# Cerebrospinal fluid proteome in spinal muscular atrophy type 2 before nusinersen [1-410 of 821]

Cerebrospinal fluid was sampled from patients with spinal muscular atrophy type 2, an intermediate form in which children can sit but not walk, just before they started nusinersen. Nusinersen is an antisense oligonucleotide given into the spinal canal. It shifts SMN2 splicing so that the gene produces more functional SMN protein, which compensates for the missing SMN1 gene.

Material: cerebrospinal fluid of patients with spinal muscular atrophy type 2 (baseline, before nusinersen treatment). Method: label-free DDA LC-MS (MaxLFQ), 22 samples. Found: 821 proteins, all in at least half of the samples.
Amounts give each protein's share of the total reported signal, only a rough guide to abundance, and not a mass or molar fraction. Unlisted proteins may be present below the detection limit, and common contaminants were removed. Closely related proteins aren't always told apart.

Gene	Share (%)
ALB	7
SERPINA1	4.9
PTGDS	4.2
IGHG1	3.6
APOA1	3.4
TTR	3.2
APOE	3.2
CLU	2.5
TF	2.4
AHSG	2.1
HPX	1.8
CST3	1.7
C3	1.6
HP	1.6
IGLC2/IGLC3/IGLC6	1.5
SERPINF1	1.5
CHGB	1.5
IGKC	1.4
APLP1	1.2
AGT	1.1
PRNP	0.98
SERPINF2	0.97
C4B	0.96
B2M	0.89
A2M	0.86
IGLL5/IGLC1	0.84
CHGA	0.83
SERPINA3	0.82
ENPP2	0.77
CFB	0.75
ORM1	0.74
SPARCL1	0.73
GSN	0.7
CP	0.7
IGHG2	0.66
DKK3	0.65
OGN	0.61
SERPINC1	0.57
APOA2	0.56
GC	0.54
B4GAT1	0.53
CLEC3B	0.53
KLK6	0.5
SERPING1	0.49
KNG1	0.49
A1BG	0.44
SCG3	0.41
PLTP	0.39
IGFBP7	0.38
CNDP1	0.37
IGHA1	0.36
LGALS3BP	0.36
MUC19	0.35
CNTN1	0.34
IGHV3-72	0.31
FN1	0.31
CLSTN1	0.3
PTPRF	0.28
GOLM1	0.28
VTN	0.27
SPP1	0.27
FBLN1	0.26
APOH	0.26
SOD3	0.25
C1S	0.25
GM2A	0.24
NRCAM	0.24
CHL1	0.23
NCAM1	0.22
NELL2	0.22
IGKV2-29	0.22
APOD	0.21
FAM3C	0.2
CTSD	0.19
SCG2	0.19
APOA4	0.18
ITIH4	0.18
SOD1	0.18
ORM2	0.18
FGG	0.18
UBC	0.18
IGFBP6	0.17
PCOLCE	0.17
CD14	0.17
LSAMP	0.17
CADM1	0.17
IGKV1-33/IGKV1D-33	0.17
FGB	0.17
CFH	0.17
CUL5	0.16
APP	0.16
VGF	0.16
ITIH2	0.16
HRG	0.16
MFAP4	0.15
C7	0.15
AFM	0.15
IGHG3	0.14
SERPINA6	0.13
NPTXR	0.13
SERPIND1	0.13
F2	0.13
NPC2	0.13
PEBP1	0.12
GPR37L1	0.12
IGKV4-1	0.12
PENK	0.12
CFI	0.12
CRTAC1	0.12
ITIH1	0.11
SERPINA7	0.11
EFEMP1	0.11
NTM	0.11
C4A	0.11
IGHG4	0.11
THY1	0.11
LRG1	0.11
FGA	0.11
DAG1	0.11
LUM	0.1
C9	0.1
C1R	0.1
CADM3	0.096
IGLV3-21	0.094
CD59	0.093
COL1A2	0.092
CDH13	0.092
CPE	0.091
PLG	0.087
PROS1	0.086
IGKV3-15	0.084
COL18A1	0.083
IGHV3-74/IGHV3-66	0.083
COL6A1	0.083
COL1A1	0.082
IGKV3D-11/IGKV3-11	0.079
AMBP	0.079
CDH2	0.077
IGKV3-20	0.076
LDHB	0.074
SERPINI1	0.074
PCSK1N	0.074
C1QA	0.073
CUTA	0.072
RBP4	0.071
C1QC	0.069
IGHV3-7	0.068
APOC1	0.068
RELN	0.067
BCAN	0.066
NRXN3	0.066
ACTB/ACTG1	0.065
PTPRZ1	0.065
F5	0.064
SPARC	0.064
NEGR1	0.063
PAM	0.062
EXTL2	0.062
ATP6AP1	0.062
C8A	0.061
ECM1	0.06
OPCML	0.06
C16orf89	0.059
LAMP2	0.059
IGHM	0.058
NCAN	0.057
NPTX1	0.057
EPHA4	0.057
SAA4	0.057
SIRPA/SIRPB1	0.056
BTD	0.056
ALDOA	0.056
ADAM22	0.052
CD99L2	0.052
VSTM2A	0.051
FBLN5	0.051
HSPG2	0.051
PKM	0.051
AZGP1	0.051
TGFBI	0.05
SEZ6L	0.05
CALR	0.05
CNTN2	0.05
CSPG5	0.049
HYDIN	0.049
IGFBP2	0.049
CACNA2D1	0.049
C1QB	0.049
GPX3	0.048
IGHV5-51	0.048
VSTM2B	0.047
CD44	0.046
MMP2	0.046
LY6H	0.045
TPI1	0.045
DCN	0.045
MCAM	0.045
IGLV1-47/IGLV1-44	0.044
CLSTN3	0.044
FSTL1	0.044
PON1	0.043
CSF1R	0.043
IGHV3-49	0.043
NBL1	0.043
CALM3/CALM2/CALM1	0.042
SERPINA4	0.042
NEO1	0.042
NRXN1	0.041
CHI3L1	0.04
IGKV2-24/IGKV2D-24	0.04
C8B	0.039
PRDX2	0.038
IGLV4-69	0.038
PRC1	0.037
IGSF8	0.037
NCAM2	0.036
TIMP1	0.036
CFD	0.035
PRCP	0.035
CD99	0.034
CYCS	0.034
C1QTNF3	0.034
LMAN2	0.034
SLITRK1	0.033
OMG	0.033
C8G	0.033
YWHAE	0.033
C6	0.032
RNASE4	0.032
TMSB4X	0.032
GOT1	0.032
ALCAM	0.032
IGLV3-25/IGLV3-27	0.032
LYZ	0.032
PEBP4	0.031
PLXDC2	0.031
PPIA	0.031
LRRC4B	0.03
OMD	0.03
NUCB1	0.03
PTPRG	0.03
SEZ6	0.03
COL3A1	0.03
CADM4	0.03
C5	0.03
QSOX1	0.03
LCAT	0.029
IGHV5-10-1	0.029
PI16	0.029
F12	0.029
ALDOC	0.028
IL6ST	0.028
WFIKKN2	0.028
PIK3IP1	0.028
AGRN	0.028
IGKV1-5	0.028
C2	0.027
ISLR	0.027
MDH1	0.026
GRIA4	0.026
APLP2	0.026
FGFR2	0.025
IGHV1OR15-1	0.025
FCGBP	0.025
RNASET2	0.025
SEMA7A	0.025
PTPRS	0.024
HBD	0.024
IGFALS	0.024
ACTA1/ACTC1/ACTA2/…	0.024
TMEM132A	0.023
TENM4	0.023
NID1	0.023
CPVL	0.023
ART3	0.023
ITIH5	0.023
ENO2	0.023
AHI1	0.023
SEZ6L2	0.023
TIMP2	0.023
FBLN2	0.023
IGLV7-46	0.023
TCN2	0.022
IGHV6-1	0.022
ICOSLG	0.021
SELENOP	0.021
TGOLN2	0.021
VASN	0.021
ECM2	0.021
ENDOD1	0.021
FGFR1	0.021
NRXN2	0.021
PTPRN2	0.021
IGKV2-28/IGKV2D-28	0.02
EFNB2	0.02
PODXL2	0.02
BPNT2	0.02
VCAN	0.02
IGHV4-38-2	0.02
PTPRN	0.02
CGREF1	0.02
TPP1	0.02
FUCA2	0.02
PRKCSH	0.019
GAPDH	0.019
HSPA5	0.019
FAT2	0.019
IGLV3-9	0.019
PGLYRP2	0.019
IGLV3-19	0.019
CD163	0.019
IGLC7	0.019
GGH	0.019
GDA	0.018
RARRES2	0.018
CA1	0.018
FMOD	0.018
KIAA1549L	0.018
F10	0.018
MAN1A1	0.018
SLITRK5	0.018
PSAP	0.018
CBLN3	0.017
CPB2	0.017
OLFML3	0.017
SERPINA5	0.017
NPPC	0.017
NPTX2	0.017
COG5	0.017
IGLV3-10	0.016
PPIB	0.016
BASP1	0.016
ATRN	0.016
VCAM1	0.016
PRAP1	0.016
KLKB1	0.016
QPCT	0.016
PTPRD	0.015
COL6A3	0.015
YWHAZ	0.015
GAP43	0.015
AXL	0.015
IGLV1-51	0.015
IGLV6-57	0.015
CHAD	0.015
DBI	0.014
NFASC	0.014
GNPTG	0.014
CNTFR	0.014
HEXA	0.014
RGMA	0.014
L1CAM	0.014
ITIH3	0.014
SCG5	0.014
CALB1	0.014
CDH4	0.014
IGKV1-17	0.013
HEXB	0.013
IDS	0.013
POMGNT1	0.013
SPOCK2	0.013
ADAMTS1	0.013
IGHV2-26	0.013
FETUB	0.013
NID2	0.013
CTBS	0.013
SDF4	0.013
CANT1	0.013
GDI1	0.013
MEGF8	0.013
ZP2	0.012
CADM2	0.012
IGHV3-15	0.012
ATP6AP2	0.012
SUSD5	0.012
CD55	0.012
CBLN1	0.012
CDH8	0.012
FUCA1	0.012
TNFRSF21	0.012
SHISA6	0.012
CNTNAP2	0.012
IGKV1-12/IGKV1D-12	0.012
CFHR2	0.012
MAN2A2	0.012
IGLV3-1	0.012
SEMA4B	0.012
PGAM1	0.012
CNTNAP4	0.012
TXN	0.012
OAF	0.012
CCN3	0.011
CPQ	0.011
CTSL	0.011
CTSZ	0.011
VSIG4	0.011
NECTIN1	0.011
IGKV1-16	0.011
LINGO1	0.011
GALNT2	0.011
COLEC12	0.01
CLN5	0.01
IGHV1-46	0.01
B3GALNT1	0.01
MANSC1	0.01
IGLV8-61	0.01
OLFM1	0.01
IGHV2-70D	0.01
SLIT1	0.0099
NRP1	0.0099

Most of the abundant proteins come from plasma, including albumin, alpha-1-antitrypsin, IgG and transferrin. Proteins made within the central nervous system, such as prostaglandin D synthase, transthyretin and cystatin C, are also prominent. Neuronal and secretory proteins including secretogranins, chromogranin-A, APLP1 and prion protein are well represented. The 22 samples come from the 19 patients in this group, so some are repeat measurements from the same individuals.